**EIF3A – Eukaryotic translation initiation factor 3 subunit A, Oryctolagus cuniculus**

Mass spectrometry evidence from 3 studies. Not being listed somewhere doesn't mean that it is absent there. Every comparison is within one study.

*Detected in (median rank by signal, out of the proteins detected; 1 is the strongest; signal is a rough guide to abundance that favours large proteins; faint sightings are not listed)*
* heart left ventricle	no. 320 of 4300 (1 study)
* liver (Oryctolagus cuniculus with Rabbit haemorrhagic disease virus)	no. 430 of 1200 (1 study)

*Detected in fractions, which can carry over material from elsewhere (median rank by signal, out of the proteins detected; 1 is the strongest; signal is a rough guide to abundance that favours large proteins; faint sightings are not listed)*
* brain, extracellular vesicles	no. 430 of 1600 (1 study)